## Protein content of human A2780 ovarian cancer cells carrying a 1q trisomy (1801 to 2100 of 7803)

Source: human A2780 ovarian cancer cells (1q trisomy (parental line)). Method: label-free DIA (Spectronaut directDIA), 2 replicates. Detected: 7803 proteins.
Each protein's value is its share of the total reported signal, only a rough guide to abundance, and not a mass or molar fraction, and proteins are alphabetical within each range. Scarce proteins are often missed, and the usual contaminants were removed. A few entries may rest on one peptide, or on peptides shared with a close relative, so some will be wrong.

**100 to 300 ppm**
Gene	Protein name
AHCTF1	Protein ELYS
AHCYL1	S-adenosylhomocysteine hydrolase-like protein 1
AKR1C2	Aldo-keto reductase family 1 member C2
ALDH1B1	Aldehyde dehydrogenase X, mitochondrial
ALG8	Dolichyl pyrophosphate Glc1Man9GlcNAc2 alpha-1,3-glucosyltransferase
AP1S1	AP-1 complex subunit sigma-1A
ARL1	ADP-ribosylation factor-like protein 1
ATP6AP1	V-type proton ATPase subunit S1
BCAT2	Branched-chain-amino-acid aminotransferase, mitochondrial
BUB1B	Mitotic checkpoint serine/threonine-protein kinase BUB1 beta
CAST	Calpastatin
CDC34	Ubiquitin-conjugating enzyme E2 R1
CDC40	Pre-mRNA-processing factor 17
CDK4	Cyclin-dependent kinase 4
CEPT1	Choline/ethanolaminephosphotransferase 1
CGGBP1	CGG triplet repeat-binding protein 1
CHD1L	Chromodomain-helicase-DNA-binding protein 1-like
CHMP5	Charged multivesicular body protein 5
CIP2A	Protein CIP2A
CLIC4	Chloride intracellular channel protein 4
CLPX	ATP-dependent clpX-like chaperone, mitochondrial
COA6	Cytochrome c oxidase assembly factor 6 homolog
COPS6	COP9 signalosome complex subunit 6
CSK	Tyrosine-protein kinase CSK
CSNK1A1	Casein kinase I isoform alpha
CUL2	Cullin-2
CYBRD1	Plasma membrane ascorbate-dependent reductase CYBRD1
CYP4F2	Cytochrome P450 4F2
DIMT1	Dimethyladenosine transferase
DNAJC2	DnaJ homolog subfamily C member 2
EI24	Etoposide-induced protein 2.4 homolog
EIF1AD	Probable RNA-binding protein EIF1AD
ELAC2	Zinc phosphodiesterase ELAC protein 2
EPHA7	Ephrin type-A receptor 7
ERAP1	Endoplasmic reticulum aminopeptidase 1
FAHD1	Oxaloacetate tautomerase FAHD1, mitochondrial
FHL3	Four and a half LIM domains protein 3
FLOT1	Flotillin-1
FLYWCH2	FLYWCH family member 2
GAMT	Guanidinoacetate N-methyltransferase
GGCT	Gamma-glutamylcyclotransferase
GIPC1	PDZ domain-containing protein GIPC1
GLRX5	Glutaredoxin-related protein 5, mitochondrial
GNPDA1	Glucosamine-6-phosphate deaminase 1
GORASP2	Golgi reassembly-stacking protein 2
GPX8	Probable glutathione peroxidase 8
GSS	Glutathione synthetase
H2AX	Histone H2AX
HDAC2	Histone deacetylase 2
HMOX2	Heme oxygenase 2
HOXB4	Homeobox protein Hox-B4
HSD17B12	Very-long-chain 3-oxoacyl-CoA reductase
HSDL2	Hydroxysteroid dehydrogenase-like protein 2
IDH3B	Isocitrate dehydrogenase [NAD] subunit beta, mitochondrial
IMP3	U3 small nucleolar ribonucleoprotein protein IMP3
ISOC1	Isochorismatase domain-containing protein 1
ITGA6	Integrin alpha-6
ITPA	Inosine triphosphate pyrophosphatase
IWS1	Protein IWS1 homolog
KLC2	Kinesin light chain 2
KRT18	Keratin, type I cytoskeletal 18
LARS2	Leucine--tRNA ligase, mitochondrial
LIMA1	LIM domain and actin-binding protein 1
LTV1	Protein LTV1 homolog
LUM	Lumican
MAVS	Mitochondrial antiviral-signaling protein
MOB4	MOB-like protein phocein
MOV10	Helicase MOV-10
MOXD1	DBH-like monooxygenase protein 1
MRI1	Methylthioribose-1-phosphate isomerase
MTA3	Metastasis-associated protein MTA3
NCAPH	Condensin complex subunit 2
NCDN	Neurochondrin
NCLN	BOS complex subunit NCLN
NDUFAF4	NADH dehydrogenase [ubiquinone] 1 alpha subcomplex assembly factor 4
NDUFAF5	Arginine-hydroxylase NDUFAF5, mitochondrial
NDUFB3	NADH dehydrogenase [ubiquinone] 1 beta subcomplex subunit 3
NDUFB4	NADH dehydrogenase [ubiquinone] 1 beta subcomplex subunit 4
NDUFB8	NADH dehydrogenase [ubiquinone] 1 beta subcomplex subunit 8, mitochondrial
NHLRC2	NHL repeat-containing protein 2
NOB1	RNA-binding protein NOB1
NOL9	Polynucleotide 5'-hydroxyl-kinase NOL9
NOP16	Nucleolar protein 16
NRDC	Nardilysin
NSA2	Ribosome biogenesis protein NSA2 homolog
NUCKS1	Nuclear ubiquitous casein and cyclin-dependent kinase substrate 1
NXN	Nucleoredoxin
OGT	UDP-N-acetylglucosamine--peptide N-acetylglucosaminyltransferase 110 kDa subunit
PAXBP1	PAX3- and PAX7-binding protein 1
PCM1	Pericentriolar material 1 protein
PCOLCE	Procollagen C-endopeptidase enhancer 1
PDXDC1	Pyridoxal-dependent decarboxylase domain-containing protein 1
PLCB3	1-phosphatidylinositol 4,5-bisphosphate phosphodiesterase beta-3
PMM2	Phosphomannomutase 2
PNO1	RNA-binding protein PNO1
PPIL1	Peptidyl-prolyl cis-trans isomerase-like 1
PPP1R21	Protein phosphatase 1 regulatory subunit 21
PPP1R7	Protein phosphatase 1 regulatory subunit 7
PPP5C	Serine/threonine-protein phosphatase 5
PTCD3	Small ribosomal subunit protein mS39
PTPN11	Tyrosine-protein phosphatase non-receptor type 11
PUM3	Pumilio homolog 3
PUS7	Pseudouridylate synthase 7 homolog
PYCR2	Pyrroline-5-carboxylate reductase 2
PYM1	Partner of Y14 and mago
RAD23A	UV excision repair protein RAD23 homolog A
RBM15	RNA-binding protein 15
RCL1	RNA 3'-terminal phosphate cyclase-like protein
RDH11	Retinol dehydrogenase 11
RINT1	RAD50-interacting protein 1
RPRD1A	Regulation of nuclear pre-mRNA domain-containing protein 1A
SART1	U4/U6.U5 tri-snRNP-associated protein 1
SCAF8	SR-related and CTD-associated factor 8
SCARB2	Lysosome membrane protein 2
SERPINB8	Serpin B8
SF3B5	Splicing factor 3B subunit 5
SLAIN2	SLAIN motif-containing protein 2
SLX9	Ribosome biogenesis protein SLX9 homolog
SMAP	Small acidic protein
SNAP29	Synaptosomal-associated protein 29
SRSF5	Serine/arginine-rich splicing factor 5
STK24	Serine/threonine-protein kinase 24
SUCLA2	Succinate--CoA ligase [ADP-forming] subunit beta, mitochondrial
SUMF2	Inactive C-alpha-formylglycine-generating enzyme 2
SUPV3L1	ATP-dependent RNA helicase SUPV3L1, mitochondrial
SYAP1	Synapse-associated protein 1
SYNGR2	Synaptogyrin-2
TARS2	Threonine--tRNA ligase, mitochondrial
TEX264	Testis-expressed protein 264
TFB1M	Dimethyladenosine transferase 1, mitochondrial
TIPRL	TIP41-like protein
TK1	Thymidine kinase, cytosolic
TNPO2	Transportin-2
TOR1AIP2	Torsin-1A-interacting protein 2
TRIM25	E3 ubiquitin/ISG15 ligase TRIM25
TSNAX	Translin-associated protein X
TXLNA	Alpha-taxilin
TXLNG	Gamma-taxilin
UAP1	UDP-N-acetylhexosamine pyrophosphorylase
UBE2C	Ubiquitin-conjugating enzyme E2 C
UGGT2	UDP-glucose:glycoprotein glucosyltransferase 2
UHRF1	E3 ubiquitin-protein ligase UHRF1
UTP3	Something about silencing protein 10
VIL1	Villin-1
VPS4B	Vacuolar protein sorting-associated protein 4B
WDR36	WD repeat-containing protein 36

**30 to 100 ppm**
Gene	Name
ADK	Adenosine kinase
ALDH2	Aldehyde dehydrogenase, mitochondrial
AP2A2	AP-2 complex subunit alpha-2
APOBEC3C	DNA dC->dU-editing enzyme APOBEC-3C
ARF5	ADP-ribosylation factor 5
ARPC1A	Actin-related protein 2/3 complex subunit 1A
ATP13A1	Endoplasmic reticulum transmembrane helix translocase
BCAT1	Branched-chain-amino-acid aminotransferase, cytosolic
C3orf38	Uncharacterized protein C3orf38
CAB39	Calcium-binding protein 39
CAMSAP1	Calmodulin-regulated spectrin-associated protein 1
CAPN2	Calpain-2 catalytic subunit
CCDC12	Coiled-coil domain-containing protein 12
CCDC47	PAT complex subunit CCDC47
CCDC6	Coiled-coil domain-containing protein 6
CDK5	Cyclin-dependent kinase 5
CHAF1B	Chromatin assembly factor 1 subunit B
CHKA	Choline kinase alpha
COPS2	COP9 signalosome complex subunit 2
COX17	Cytochrome c oxidase copper chaperone
CPSF2	Cleavage and polyadenylation specificity factor subunit 2
CRYBG1	Beta/gamma crystallin domain-containing protein 1
CTBP2	C-terminal-binding protein 2
CTNNA1	Catenin alpha-1
CTNNBL1	Beta-catenin-like protein 1
CTNND1	Catenin delta-1
CTSB	Cathepsin B
CUL1	Cullin-1
CUL3	Cullin-3
CUL4A	Cullin-4A
CYB561D2	Transmembrane reductase CYB561D2
DDI2	Protein DDI1 homolog 2
DDX31	ATP-dependent DNA helicase DDX31
DHPS	Deoxyhypusine synthase
DIAPH1	Protein diaphanous homolog 1
DOCK7	Dedicator of cytokinesis protein 7
DRG2	Developmentally-regulated GTP-binding protein 2
DUSP3	Dual specificity protein phosphatase 3
EEA1	Early endosome antigen 1
EHD4	EH domain-containing protein 4
EIF1	Eukaryotic translation initiation factor 1
EIF2B5	Translation initiation factor eIF2B subunit epsilon
EMC7	Endoplasmic reticulum membrane protein complex subunit 7
ERLIN1	Erlin-1
ERLIN2	Erlin-2
ESRP1	Epithelial splicing regulatory protein 1
ETHE1	Persulfide dioxygenase ETHE1, mitochondrial
FIP1L1	Pre-mRNA 3'-end-processing factor FIP1
GMPPA	Mannose-1-phosphate guanylyltransferase regulatory subunit alpha
GMPR2	GMP reductase 2
GNG12	Guanine nucleotide-binding protein G(I)/G(S)/G(O) subunit gamma-12
GNG5	Guanine nucleotide-binding protein G(I)/G(S)/G(O) subunit gamma-5
GSTM1	Glutathione S-transferase Mu 1
GTF2F1	General transcription factor IIF subunit 1
GTF2F2	General transcription factor IIF subunit 2
HECTD1	E3 ubiquitin-protein ligase HECTD1
HGS	Hepatocyte growth factor-regulated tyrosine kinase substrate
IGF2R	Cation-independent mannose-6-phosphate receptor
IK	Protein Red
ILK	Scaffold protein ILK
ILVBL	2-hydroxyacyl-CoA lyase 2
INPPL1	Phosphatidylinositol 3,4,5-trisphosphate 5-phosphatase 2
IST1	IST1 homolog
JMJD6	Bifunctional arginine demethylase and lysyl-hydroxylase JMJD6
KCTD16	BTB/POZ domain-containing protein KCTD16
KIF11	Kinesin-like protein KIF11
LARP4B	La-related protein 4B
LPP	Lipoma-preferred partner
M6PR	Cation-dependent mannose-6-phosphate receptor
MBD3	Methyl-CpG-binding domain protein 3
MEMO1	Protein MEMO1
METTL13	eEF1A lysine and N-terminal methyltransferase
MPST	3-mercaptopyruvate sulfurtransferase
MRPL41	Large ribosomal subunit protein mL41
MRPS18B	Small ribosomal subunit protein mS40
MRPS26	Small ribosomal subunit protein mS26
MRPS5	Small ribosomal subunit protein uS5m
MSTO1	Protein misato homolog 1
MTA1	Metastasis-associated protein MTA1
MTAP	S-methyl-5'-thioadenosine phosphorylase
NAA25	N-alpha-acetyltransferase 25, NatB auxiliary subunit
NAA40	N-alpha-acetyltransferase 40
NACC1	Nucleus accumbens-associated protein 1
NAPG	Gamma-soluble NSF attachment protein
NCAPG	Condensin complex subunit 3
NDUFS4	NADH dehydrogenase [ubiquinone] iron-sulfur protein 4, mitochondrial
NDUFS6	NADH dehydrogenase [ubiquinone] iron-sulfur protein 6, mitochondrial
NENF	Neudesin
NIFK	MKI67 FHA domain-interacting nucleolar phosphoprotein
NIP7	60S ribosome subunit biogenesis protein NIP7 homolog
NIPSNAP1	Protein NipSnap homolog 1
NOC4L	Nucleolar complex protein 4 homolog
NOL7	U3 small nucleolar RNA-associated protein NOL7
NT5DC1	5'-nucleotidase domain-containing protein 1
NUDT9	ADP-ribose pyrophosphatase, mitochondrial
PAK1IP1	p21-activated protein kinase-interacting protein 1
PCYOX1	Prenylcysteine oxidase 1
PDHX	Pyruvate dehydrogenase protein X component, mitochondrial
PDLIM5	PDZ and LIM domain protein 5
PPIG	Peptidyl-prolyl cis-trans isomerase G
PPP1R9B	Neurabin-2
PPP2CA	Serine/threonine-protein phosphatase 2A catalytic subunit alpha isoform
PPP6R1	Serine/threonine-protein phosphatase 6 regulatory subunit 1
PRORP	Mitochondrial ribonuclease P catalytic subunit
PRPS1	Ribose-phosphate pyrophosphokinase 1
PSAP	Prosaposin
PSME4	Proteasome activator complex subunit 4
RAB14	Ras-related protein Rab-14
RAB3GAP1	Rab3 GTPase-activating protein catalytic subunit
RAD21	Double-strand-break repair protein rad21 homolog
RAPGEF6	Rap guanine nucleotide exchange factor 6
RBX1	E3 ubiquitin-protein ligase RBX1
RMDN3	Regulator of microtubule dynamics protein 3
RPE	Ribulose-phosphate 3-epimerase
RPP30	Ribonuclease P protein subunit p30
RRBP1	Ribosome-binding protein 1
SAAL1	Protein SAAL1
SAP18	Histone deacetylase complex subunit SAP18
SCAF4	SR-related and CTD-associated factor 4
SCRIB	Protein scribble homolog
SELENOI	Ethanolaminephosphotransferase 1
SEPHS2	Selenide, water dikinase 2
SKIC3	Superkiller complex protein 3
SLC25A12	Electrogenic aspartate/glutamate antiporter SLC25A12, mitochondrial
SLC5A6	Sodium-dependent multivitamin transporter
SNRPC	U1 small nuclear ribonucleoprotein C
SNTB2	Beta-2-syntrophin
SNX1	Sorting nexin-1
SUPT6H	Transcription elongation factor SPT6
THOC6	THO complex subunit 6
TJP1	Tight junction protein 1
TMA7	Translation machinery-associated protein 7
TMEM214	Transmembrane protein 214
TMEM30B	Cell cycle control protein 50B
TMEM70	Transmembrane protein 70, mitochondrial
TMEM97	Sigma intracellular receptor 2
TMX3	Protein disulfide-isomerase TMX3
TRIP13	Pachytene checkpoint protein 2 homolog
TUBAL3	Tubulin alpha chain-like 3
TUBB4A	Tubulin beta-4A chain
UBE2Q1	Ubiquitin-conjugating enzyme E2 Q1
UBE3A	Ubiquitin-protein ligase E3A
UBL4A	Ubiquitin-like protein 4A
UNC45A	Protein unc-45 homolog A
URM1	Ubiquitin-related modifier 1
UROD	Uroporphyrinogen decarboxylase
USP11	Ubiquitin carboxyl-terminal hydrolase 11
UTP18	U3 small nucleolar RNA-associated protein 18 homolog
VPS4A	Vacuolar protein sorting-associated protein 4A
WDR82	WD repeat-containing protein 82
WRNIP1	ATPase WRNIP1
WWC2	Protein WWC2
XPOT	Exportin-T
ZFR	Zinc finger RNA-binding protein